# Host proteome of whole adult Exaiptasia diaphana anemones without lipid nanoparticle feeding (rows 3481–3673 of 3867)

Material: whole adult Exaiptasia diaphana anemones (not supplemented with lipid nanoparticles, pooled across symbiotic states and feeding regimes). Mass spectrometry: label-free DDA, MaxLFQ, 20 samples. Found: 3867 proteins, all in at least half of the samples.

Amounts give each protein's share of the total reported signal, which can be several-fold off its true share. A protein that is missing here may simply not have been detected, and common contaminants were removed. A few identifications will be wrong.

| Id | Name | Abundance (ppm) |
| --- | --- | --- |
| KXJ15273.1 | putative deoxyribonuclease TATDN1 | 6.6 |
| KXJ22442.1 | Eukaryotic translation initiation factor 5B | 6.6 |
| KXJ22096.1 | Maestro heat-like repeat-containing protein family member 1 | 6.6 |
| KXJ07904.1 | Double-stranded RNA-binding protein Staufen-like 2 | 6.6 |
| KXJ29206.1 | Ubiquitin fusion degradation protein 1-like | 6.6 |
| KXJ06146.1 | hypothetical protein AC249_AIPGENE5409 | 6.5 |
| KXJ29528.1 | Neurotrypsin | 6.5 |
| KXJ21157.1 | Basic leucine zipper and W2 domain-containing protein 1 | 6.5 |
| KXJ13054.1 | Selenocysteine lyase | 6.4 |
| KXJ14427.1 | Glycerol-3-phosphate acyltransferase 4 | 6.4 |
| KXJ10995.1 | hypothetical protein AC249_AIPGENE16186 | 6.4 |
| KXJ17854.1 | Ras-related protein Rab-22A | 6.4 |
| KXJ14513.1 | hypothetical protein AC249_AIPGENE21583 | 6.4 |
| KXJ24793.1 | Alpha-1A adrenergic receptor | 6.4 |
| KXJ21921.1 | Glutathione peroxidase 7 | 6.3 |
| KXJ11824.1 | Uncharacterized protein C1orf194-like | 6.3 |
| KXJ16341.1 | 45 kDa calcium-binding protein | 6.3 |
| KXJ17491.1 | Serine protease hepsin | 6.3 |
| KXJ21643.1 | Retinol dehydrogenase 7 | 6.3 |
| KXJ22945.1 | Heparanase, partial | 6.3 |
| KXJ28746.1 | DENN domain-containing protein 3 | 6.3 |
| KXJ27070.1 | hypothetical protein AC249_AIPGENE13687 | 6.3 |
| KXJ29609.1 | Vesicle-trafficking protein SEC22b | 6.2 |
| KXJ27271.1 | Cilia- and flagella-associated protein 20 | 6.2 |
| KXJ12444.1 | Unconventional myosin-X | 6.2 |
| KXJ09714.1 | Unconventional myosin-Ib, partial | 6.2 |
| KXJ18619.1 | putative phenylalanine-4-hydroxylase 1 | 6.2 |
| KXJ13387.1 | hypothetical protein AC249_AIPGENE11911 | 6.2 |
| KXJ27663.1 | FK506-binding protein 2 | 6.1 |
| KXJ13308.1 | Cleft lip and palate transmembrane protein 1-like | 6.1 |
| KXJ30001.1 | Toxin AvTX-60A | 6.1 |
| KXJ20233.1 | 6-phosphofructo-2-kinase/fructose-2,6-bisphosphatase 1 | 6.1 |
| KXJ13402.1 | Arginase-1 | 6.1 |
| KXJ15043.1 | Major facilitator superfamily domain-containing protein 1 | 6.1 |
| KXJ12787.1 | BolA-like protein 3 | 6.1 |
| KXJ09194.1 | Protein FAM166B | 6.1 |
| KXJ19446.1 | WD repeat-containing protein 5 | 6.1 |
| KXJ28141.1 | ER membrane protein complex subunit 3 | 6.1 |
| KXJ28982.1 | Organic cation transporter protein | 6.1 |
| KXJ19288.1 | PDZ domain-containing protein GIPC1 | 6 |
| KXJ23967.1 | Nucleoporin p58/p45 | 6 |
| KXJ20348.1 | Phosphoserine phosphatase | 6 |
| KXJ05450.1 | PAB-dependent poly(A)-specific ribonuclease subunit PAN2, partial | 6 |
| KXJ24690.1 | UPF0568 protein C14orf166-like | 5.9 |
| KXJ09876.1 | Protein BUD31-like | 5.9 |
| KXJ17748.1 | Thyroid receptor-interacting protein 11 | 5.9 |
| KXJ17008.1 | Isoaspartyl peptidase/L-asparaginase | 5.9 |
| KXJ17390.1 | Protein canopy-like 2 | 5.9 |
| KXJ11401.1 | Synapsin-1 | 5.9 |
| KXJ16127.1 | Chloride channel protein D | 5.9 |
| KXJ09925.1 | Multidrug resistance-associated protein 5 | 5.9 |
| KXJ20836.1 | ER membrane protein complex subunit 1 | 5.8 |
| KXJ18195.1 | Usherin | 5.8 |
| KXJ24586.1 | putative RNA-binding protein 15B | 5.8 |
| KXJ12081.1 | hypothetical protein AC249_AIPGENE15888 | 5.8 |
| KXJ14029.1 | Spermine synthase | 5.8 |
| KXJ26283.1 | Calumenin-A | 5.8 |
| KXJ08795.1 | SNARE-associated protein Snapin | 5.8 |
| KXJ27513.1 | Protein PBDC1 | 5.8 |
| KXJ18103.1 | Transient receptor potential cation channel subfamily V member 4 | 5.8 |
| KXJ24702.1 | Lysine-specific demethylase 8 | 5.8 |
| KXJ05830.1 | Cytoplasmic dynein 1 intermediate chain 2, partial | 5.8 |
| KXJ13384.1 | Dehydrogenase/reductase SDR family member 7 | 5.8 |
| KXJ21020.1 | Nuclear pore complex protein Nup54 | 5.7 |
| KXJ10806.1 | Arylsulfatase B | 5.7 |
| KXJ12598.1 | Universal stress protein YxiE | 5.7 |
| KXJ23242.1 | UPF0676 protein | 5.7 |
| KXJ23233.1 | Importin-7 | 5.7 |
| KXJ18750.1 | Beta-4C adrenergic receptor | 5.7 |
| KXJ05669.1 | Protein transport protein Sec24C, partial | 5.7 |
| KXJ17835.1 | 5-oxoprolinase | 5.7 |
| KXJ22372.1 | Protein sel-1-like 1 | 5.7 |
| KXJ30155.1 | Copine-8 | 5.6 |
| KXJ14373.1 | Ubiquitin-like protein 4A | 5.6 |
| KXJ27174.1 | Protein kinase C iota type | 5.6 |
| KXJ13089.1 | hypothetical protein AC249_AIPGENE20018 | 5.6 |
| KXJ25228.1 | Transcription factor Dp-1 | 5.6 |
| KXJ07020.1 | Spartin | 5.6 |
| KXJ17632.1 | hypothetical protein AC249_AIPGENE27795 | 5.6 |
| KXJ28612.1 | Phosphoribosyl pyrophosphate synthase-associated protein 2 | 5.6 |
| KXJ14950.1 | Gamma-glutamyl hydrolase A | 5.5 |
| KXJ17143.1 | Exosome complex component CSL4 | 5.5 |
| KXJ18396.1 | Dedicator of cytokinesis protein 1 | 5.5 |
| KXJ30092.1 | hypothetical protein AC249_AIPGENE13155 | 5.5 |
| KXJ11889.1 | Semaphorin-3E | 5.5 |
| KXJ14827.1 | Collagen alpha-1(XXIV) chain | 5.5 |
| KXJ18715.1 | hypothetical protein AC249_AIPGENE25538 | 5.5 |
| KXJ11819.1 | Constitutive coactivator of PPAR-gamma-like protein 2 | 5.5 |
| KXJ21208.1 | Ethanolaminephosphotransferase 1 | 5.5 |
| KXJ21710.1 | hypothetical protein AC249_AIPGENE12790 | 5.4 |
| KXJ24342.1 | Toxin CfTX-2 | 5.4 |
| KXJ15796.1 | Sister chromatid cohesion protein PDS5-like B | 5.4 |
| KXJ29982.1 |  | 5.4 |
| KXJ28847.1 | Protein PRRC1 | 5.4 |
| KXJ11779.1 | Cytidine and dCMP deaminase domain-containing protein 1 | 5.3 |
| KXJ10684.1 | Protein phosphatase methylesterase 1 | 5.3 |
| KXJ27589.1 | Intraflagellar transport protein 52-like | 5.3 |
| KXJ13317.1 | Eukaryotic translation initiation factor 5 | 5.3 |
| KXJ29001.1 | TNF receptor-associated factor 4 | 5.2 |
| KXJ20127.1 | ELAV-like protein 3 | 5.2 |
| KXJ15255.1 | putative L-tryptophan oxidase VioA | 5.2 |
| KXJ27815.1 | Organic cation transporter-like protein | 5.2 |
| KXJ27303.1 | Tyrosine-protein phosphatase non-receptor type 1 | 5.1 |
| KXJ13328.1 | UBX domain-containing protein 1 | 5.1 |
| KXJ20038.1 | POC1 centriolar protein-like A | 5.1 |
| KXJ14101.1 | Serine/threonine-protein phosphatase 6 regulatory ankyrin repeat subunit A | 5.1 |
| KXJ14872.1 | Sodium channel protein type 4 subunit alpha | 5.1 |
| KXJ29441.1 | Trafficking protein particle complex subunit 11 | 5.1 |
| KXJ28084.1 | SUMO-activating enzyme subunit 1 | 5 |
| KXJ07285.1 | 2-hydroxyacyl-CoA lyase 1 | 5 |
| KXJ13064.1 | Cytochrome P450 3A24 | 5 |
| KXJ17019.1 | hypothetical protein AC249_AIPGENE13443 | 5 |
| KXJ26228.1 | hypothetical protein AC249_AIPGENE3398 | 5 |
| KXJ26124.1 | Synaptotagmin-like protein 5 | 5 |
| KXJ13861.1 | Rab GTPase-activating protein 1 | 5 |
| KXJ18181.1 | Transcription elongation factor SPT6 | 5 |
| KXJ12679.1 | Coadhesin | 5 |
| KXJ21676.1 | GTPase Era, mitochondrial | 5 |
| KXJ27509.1 | Charged multivesicular body protein 1b | 5 |
| KXJ04230.1 | RalA-binding protein 1 | 5 |
| KXJ19415.1 | Unhealthy ribosome biogenesis protein 2-like | 5 |
| KXJ13140.1 | Nucleoporin Nup43 | 5 |
| KXJ28461.1 | Hemicentin-2 | 5 |
| KXJ16626.1 | Potassium channel subfamily T member 1 | 4.9 |
| KXJ28878.1 | DNA-directed RNA polymerase II subunit RPB11 | 4.9 |
| KXJ23223.1 | CD63 antigen | 4.9 |
| KXJ23316.1 | Integrin alpha-8 | 4.9 |
| KXJ11604.1 | Chondroitin proteoglycan 2 | 4.9 |
| KXJ18489.1 | Ankyrin repeat domain-containing protein SOWAHB | 4.8 |
| KXJ07674.1 | Cysteine and glycine-rich protein 2 | 4.8 |
| KXJ27401.1 | Regulation of nuclear pre-mRNA domain-containing protein 1B | 4.8 |
| KXJ22666.1 | Protocadherin Fat 4 | 4.8 |
| KXJ11907.1 | Tyrosine-protein phosphatase non-receptor type 9 | 4.8 |
| KXJ17277.1 | Beta carbonic anhydrase 1 | 4.8 |
| KXJ11489.1 | CSC1-like protein 2 | 4.8 |
| KXJ30032.1 | Dihydroxyacetone phosphate acyltransferase | 4.8 |
| KXJ13875.1 | Phosphatase and actin regulator 2 | 4.7 |
| KXJ17117.1 | hypothetical protein AC249_AIPGENE8115 | 4.7 |
| KXJ15906.1 | CUB and peptidase domain-containing protein 1 | 4.7 |
| KXJ22586.1 | Membrane metallo-endopeptidase-like 1 | 4.7 |
| KXJ17150.1 | Transforming acidic coiled-coil-containing protein 3 | 4.7 |
| KXJ20549.1 | Protein tyrosine phosphatase type IVA 3 | 4.7 |
| KXJ29102.1 | SEC14-like protein 2 | 4.7 |
| KXJ21424.1 | Ras-related protein Rab-20 | 4.7 |
| KXJ27300.1 | Polyamine-modulated factor 1-binding protein 1 | 4.7 |
| KXJ10425.1 | Neurobeachin-like protein 1 | 4.7 |
| KXJ17954.1 | Dehydrogenase/reductase SDR family member 12 | 4.6 |
| KXJ21635.1 | Pantetheinase | 4.6 |
| KXJ12667.1 | Armadillo repeat-containing protein 3 | 4.6 |
| KXJ13059.1 | Upstream stimulatory factor 2 | 4.6 |
| KXJ10977.1 | Protein Red | 4.6 |
| KXJ11382.1 | E3 ubiquitin-protein ligase parkin | 4.6 |
| KXJ22564.1 | Membrane metallo-endopeptidase-like 1 | 4.6 |
| KXJ11173.1 | Disintegrin and metalloproteinase domain-containing protein 15 | 4.6 |
| KXJ28226.1 | EF-hand calcium-binding domain-containing protein 1 | 4.6 |
| KXJ15736.1 | hypothetical protein AC249_AIPGENE449 | 4.6 |
| KXJ16855.1 | Band 4.1-like protein 5 | 4.6 |
| KXJ23804.1 | Epimerase family protein SDR39U1 | 4.5 |
| KXJ29981.1 | Arf-GAP with coiled-coil, ANK repeat and PH domain-containing protein 2 | 4.5 |
| KXJ22206.1 | Potassium voltage-gated channel subfamily F member 1 | 4.5 |
| KXJ16200.1 | Ribose-phosphate pyrophosphokinase 3, mitochondrial | 4.5 |
| KXJ13369.1 | Tankyrase | 4.5 |
| KXJ28957.1 | Eukaryotic translation elongation factor 1 epsilon-1 | 4.5 |
| KXJ24774.1 | Mitochondrial import receptor subunit TOM20-like | 4.5 |
| KXJ23517.1 | Chymotrypsinogen A | 4.5 |
| KXJ17122.1 | Myoferlin | 4.4 |
| KXJ19318.1 | Steroid 17-alpha-hydroxylase/17,20 lyase | 4.4 |
| KXJ21718.1 | Rho GTPase-activating protein 44 | 4.4 |
| KXJ22571.1 | Multiple inositol polyphosphate phosphatase 1 | 4.4 |
| KXJ20912.1 | Nuclear pore complex protein Nup50 | 4.4 |
| KXJ27617.1 | Exportin-2 | 4.4 |
| KXJ28521.1 | Paired amphipathic helix protein Sin3a | 4.4 |
| KXJ05491.1 | Gamma-tubulin complex component 2 | 4.3 |
| KXJ20893.1 | hypothetical protein AC249_AIPGENE28916 | 4.3 |
| KXJ13315.1 | putative S-adenosylmethionine-dependent methyltransferase | 4.3 |
| KXJ22843.1 | COMM domain-containing protein 8 | 4.3 |
| KXJ11093.1 | hypothetical protein AC249_AIPGENE14014 | 4.3 |
| KXJ11112.1 | Benzoate carboxyl methyltransferase | 4.3 |
| KXJ22040.1 | Peptidase M20 domain-containing protein 2 | 4.3 |
| KXJ29322.1 | Ras-related C3 botulinum toxin substrate 1 | 4.3 |
| KXJ11113.1 | hypothetical protein AC249_AIPGENE14034 | 4.3 |
| KXJ19209.1 | 39S ribosomal protein L55, mitochondrial | 4.2 |
| KXJ17035.1 | Nephrocystin-3 | 4.2 |
| KXJ19258.1 | N-sulfoglucosamine sulfohydrolase | 4.2 |
| KXJ13052.1 | DNA replication licensing factor mcm4-B | 4.2 |
| KXJ11731.1 | hypothetical protein AC249_AIPGENE1539 | 4.2 |
| KXJ27855.1 | Rab GTPase-binding effector protein 1 | 4.2 |
| KXJ26331.1 | USP6 N-terminal-like protein | 4.2 |
| KXJ23819.1 | Flap endonuclease 1 | 4.1 |
| KXJ08368.1 | BTB/POZ domain-containing protein KCTD21 | 4.1 |
| KXJ07949.1 | hypothetical protein AC249_AIPGENE26472, partial | 4.1 |
| KXJ19360.1 | ATP-dependent Clp protease ATP-binding subunit clpX-like, mitochondrial | 4.1 |
| KXJ10798.1 | putative 2'-deoxynucleoside 5'-phosphate N-hydrolase 1 | 4 |